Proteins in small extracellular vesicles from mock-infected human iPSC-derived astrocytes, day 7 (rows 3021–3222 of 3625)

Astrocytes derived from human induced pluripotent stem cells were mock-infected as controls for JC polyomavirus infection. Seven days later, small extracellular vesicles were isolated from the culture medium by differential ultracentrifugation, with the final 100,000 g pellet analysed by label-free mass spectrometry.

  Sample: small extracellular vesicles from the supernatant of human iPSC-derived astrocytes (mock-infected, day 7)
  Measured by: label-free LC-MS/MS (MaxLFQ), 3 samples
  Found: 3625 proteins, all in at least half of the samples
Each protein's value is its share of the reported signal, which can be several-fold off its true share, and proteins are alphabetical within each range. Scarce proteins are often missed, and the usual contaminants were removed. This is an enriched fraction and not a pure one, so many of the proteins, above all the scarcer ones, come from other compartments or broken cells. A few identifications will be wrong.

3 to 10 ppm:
Gene,Protein name
ABHD11,sn-1-specific diacylglycerol lipase ABHD11
ABLIM1,Actin-binding LIM protein 1
ACACA,Acetyl-CoA carboxylase 1
ACOT1,Acyl-coenzyme A thioesterase 1
ADAR,Double-stranded RNA-specific adenosine deaminase
ADGRV1,Adhesion G-protein coupled receptor V1
ADISSP,Adipose-secreted signaling protein
AFAP1,Actin filament-associated protein 1
AGPAT1,1-acyl-sn-glycerol-3-phosphate acyltransferase alpha
AMDHD2,N-acetylglucosamine-6-phosphate deacetylase
ANKRD28,Serine/threonine-protein phosphatase 6 regulatory ankyrin repeat subunit A
API5,Apoptosis inhibitor 5
ARSJ,Arylsulfatase J
ASCC3,Activating signal cointegrator 1 complex subunit 3
ATG4B,Cysteine protease ATG4B
ATP5ME,"ATP synthase F(0) complex subunit e, mitochondrial"
ATP9A,Probable phospholipid-transporting ATPase IIA
B9D1,B9 domain-containing protein 1
BNIP1,Vesicle transport protein SEC20
C1orf21,Uncharacterized protein C1orf21
CA14,Carbonic anhydrase 14
CC2D2A,Coiled-coil and C2 domain-containing protein 2A
CCDC25,Coiled-coil domain-containing protein 25
CCDC9,Coiled-coil domain-containing protein 9
CDK4,Cyclin-dependent kinase 4
CDK5RAP3,CDK5 regulatory subunit-associated protein 3
CDKN2C,Cyclin-dependent kinase 4 inhibitor C
CEP162,Centrosomal protein of 162 kDa
CFAP20,Cilia- and flagella-associated protein 20
CHN1,N-chimaerin
CHRM3,Muscarinic acetylcholine receptor M3
CKS1B,Cyclin-dependent kinases regulatory subunit 1
CLUH,Clustered mitochondria protein homolog
CNNM2,Metal transporter CNNM2
CNOT1,CCR4-NOT transcription complex subunit 1
COPG2,Coatomer subunit gamma-2
COX4I1,"Cytochrome c oxidase subunit 4 isoform 1, mitochondrial"
CTNNAL1,Alpha-catulin
CXCR4,C-X-C chemokine receptor type 4
DAZAP1,DAZ-associated protein 1
DCAF8,DDB1- and CUL4-associated factor 8
DDX19B/DDX19A,ATP-dependent RNA helicase DDX19B
DENND2B,DENN domain-containing protein 2B
DHFR,Dihydrofolate reductase
DHRS1,Dehydrogenase/reductase SDR family member 1
DHRS4,Dehydrogenase/reductase SDR family member 4
DIAPH2,Protein diaphanous homolog 2
DICER1,Endoribonuclease Dicer
DMGDH,"Dimethylglycine dehydrogenase, mitochondrial"
DNAAF10,Dynein axonemal assembly factor 10
DNAL1,Dynein axonemal light chain 1
DPY30,Protein dpy-30 homolog
DRG2,Developmentally-regulated GTP-binding protein 2
EIF2D,Eukaryotic translation initiation factor 2D
EIPR1,EARP and GARP complex-interacting protein 1
EML2,Echinoderm microtubule-associated protein-like 2
ERO1A,ERO1-like protein alpha
FAM131B,Protein FAM131B
FIBIN,Fin bud initiation factor homolog
FILIP1L,Filamin A-interacting protein 1-like
FJX1,Four-jointed box protein 1
FLRT3,Leucine-rich repeat transmembrane protein FLRT3
FMR1,Fragile X messenger ribonucleoprotein 1
FNTA,Protein farnesyltransferase/geranylgeranyltransferase type-1 subunit alpha
FST,Follistatin
FZD6,Frizzled-6
GAK,Cyclin-G-associated kinase
GBF1,Golgi-specific brefeldin A-resistance guanine nucleotide exchange factor 1
GDE1,Glycerophosphodiester phosphodiesterase 1
GDF6,Growth/differentiation factor 6
GIGYF2,GRB10-interacting GYF protein 2
GLB1,Beta-galactosidase
GOLGB1,Golgin subfamily B member 1
GPAA1,GPI-anchor transamidase component GPAA1
GPD1L,Glycerol-3-phosphate dehydrogenase 1-like protein
GPSM1,G-protein-signaling modulator 1
GRPEL1,"GrpE protein homolog 1, mitochondrial"
H1-4/H1-1,Histone H1.4
HACD2,Very-long-chain (3R)-3-hydroxyacyl-CoA dehydratase 2
HCFC1,Host cell factor 1
HDAC2,Histone deacetylase 2
HIBCH,"3-hydroxyisobutyryl-CoA hydrolase, mitochondrial"
HSPBP1,Hsp70-binding protein 1
IDH3A,"Isocitrate dehydrogenase [NAD] subunit alpha, mitochondrial"
IFIT5,Interferon-induced protein with tetratricopeptide repeats 5
IL17RA,Interleukin-17 receptor A
KCNMA1,Calcium-activated potassium channel subunit alpha-1
KCNN4,Intermediate conductance calcium-activated potassium channel protein 4
KDSR,3-ketodihydrosphingosine reductase
KIAA1549L,UPF0606 protein KIAA1549L
KLHL4,Kelch-like protein 4
LEMD2,LEM domain-containing protein 2
LRP4,Low-density lipoprotein receptor-related protein 4
LRP6,Low-density lipoprotein receptor-related protein 6
LRRC4C,Leucine-rich repeat-containing protein 4C
LRRN1,Leucine-rich repeat neuronal protein 1
LYN,Tyrosine-protein kinase Lyn
MACROD2,ADP-ribose glycohydrolase MACROD2
MARCHF1,E3 ubiquitin-protein ligase MARCHF1
MBNL1,Muscleblind-like protein 1
MBP,Myelin basic protein
METRNL,Meteorin-like protein
MINDY1,Ubiquitin carboxyl-terminal hydrolase MINDY-1
MRPL12,Large ribosomal subunit protein bL12m
MSRB3,Methionine-R-sulfoxide reductase B3
MTMR6,"Phosphatidylinositol-3,5-bisphosphate 3-phosphatase MTMR6"
MTOR,Serine/threonine-protein kinase mTOR
NDUFS1,"NADH-ubiquinone oxidoreductase 75 kDa subunit, mitochondrial"
NEDD1,Protein NEDD1
NETO2,Neuropilin and tolloid-like protein 2
NFKB2,Nuclear factor NF-kappa-B p100 subunit
NLGN1,Neuroligin-1
NSUN2,RNA cytosine C(5)-methyltransferase NSUN2
NUP93,Nuclear pore complex protein Nup93
OSTM1,Osteopetrosis-associated transmembrane protein 1
PAXX,Protein PAXX
PBK,Lymphokine-activated killer T-cell-originated protein kinase
PCBD2,Pterin-4-alpha-carbinolamine dehydratase 2
PDCL3,Phosducin-like protein 3
PEAK1,Inactive tyrosine-protein kinase PEAK1
PGGT1B,Geranylgeranyl transferase type-1 subunit beta
PGPEP1,Pyroglutamyl-peptidase 1
PHLDB2,Pleckstrin homology-like domain family B member 2
POLR2A,DNA-directed RNA polymerase II subunit RPB1
PPA2,"Inorganic pyrophosphatase 2, mitochondrial"
PPIF,"Peptidyl-prolyl cis-trans isomerase F, mitochondrial"
PPP1R11,E3 ubiquitin-protein ligase PPP1R11
PPP1R2,Protein phosphatase inhibitor 2
PRKCI,Protein kinase C iota type
PRR14L,Protein PRR14L
PRR16,Protein Largen
PRUNE2,Protein prune homolog 2
PSMG2,Proteasome assembly chaperone 2
PYCR1,"Pyrroline-5-carboxylate reductase 1, mitochondrial"
PYM1,Partner of Y14 and mago
RAB11FIP1,Rab11 family-interacting protein 1
RABEPK,Rab9 effector protein with kelch motifs
RABGEF1,Rab5 GDP/GTP exchange factor
RABGGTA,Geranylgeranyl transferase type-2 subunit alpha
RASA2,Ras GTPase-activating protein 2
RCC1,Regulator of chromosome condensation
RELCH,RAB11-binding protein RELCH
RETREG3,Reticulophagy regulator 3
RGMB,Repulsive guidance molecule B
RIMOC1,RAB7A-interacting MON1-CCZ1 complex subunit 1
RIN1,Ras and Rab interactor 1
RIPK1,Receptor-interacting serine/threonine-protein kinase 1
RNF13,E3 ubiquitin-protein ligase RNF13
RPS6KA3,Ribosomal protein S6 kinase alpha-3
SEC24A,Protein transport protein Sec24A
SEC61G,Protein transport protein Sec61 subunit gamma
SEMA5B,Semaphorin-5B
SF3A1,Splicing factor 3A subunit 1
SF3A2,Splicing factor 3A subunit 2
SHB,SH2 domain-containing adapter protein B
SIPA1L1,Signal-induced proliferation-associated 1-like protein 1
SLCO3A1,Solute carrier organic anion transporter family member 3A1
SMAD5,Mothers against decapentaplegic homolog 5
SMG8,Nonsense-mediated mRNA decay factor SMG8
SNX11,Sorting nexin-11
SPAG1,Sperm-associated antigen 1
SPEG,Striated muscle preferentially expressed protein kinase
SRPRA,Signal recognition particle receptor subunit alpha
SSR1,Translocon-associated protein subunit alpha
SSR3,Translocon-associated protein subunit gamma
STX5,Syntaxin-5
STX6,Syntaxin-6
STX8,Syntaxin-8
SUCLA2,"Succinate--CoA ligase [ADP-forming] subunit beta, mitochondrial"
SUPT5H,Transcription elongation factor SPT5
TACC1,Transforming acidic coiled-coil-containing protein 1
TBK1,Serine/threonine-protein kinase TBK1
TBL2,Transducin beta-like protein 2
THUMPD3,tRNA (guanine(6)-N(2))-methyltransferase THUMP3
TIAM1,Rho guanine nucleotide exchange factor TIAM1
TMEM132D,Transmembrane protein 132D
TMEM30A,Cell cycle control protein 50A
TMEM51,Transmembrane protein 51
TOR1A,Torsin-1A
TP53RK,EKC/KEOPS complex subunit TP53RK
TPPP,Tubulin polymerization-promoting protein
TRA2B,Transformer-2 protein homolog beta
TRADD,Tumor necrosis factor receptor type 1-associated DEATH domain protein
TRAF2,TNF receptor-associated factor 2
TRAPPC6B,Trafficking protein particle complex subunit 6B
TULP3,Tubby-related protein 3
UBFD1,Ubiquitin domain-containing protein UBFD1
UBL7,Ubiquitin-like protein 7
UBQLN4,Ubiquilin-4
UBXN4,UBX domain-containing protein 4
UNK,RING finger protein unkempt homolog
UQCRB,Cytochrome b-c1 complex subunit 7
UQCRC2,"Cytochrome b-c1 complex subunit 2, mitochondrial"
UQCRFS1/UQCRFS1P1,"Cytochrome b-c1 complex subunit Rieske, mitochondrial"
WDFY2,WD repeat and FYVE domain-containing protein 2
WDR47,WD repeat-containing protein 47
WLS,Protein wntless homolog
WWTR1,WW domain-containing transcription regulator protein 1
XPOT,Exportin-T
ZC3H7A,Zinc finger CCCH domain-containing protein 7A
ZFPL1,Zinc finger protein-like 1
ZFYVE19,Abscission/NoCut checkpoint regulator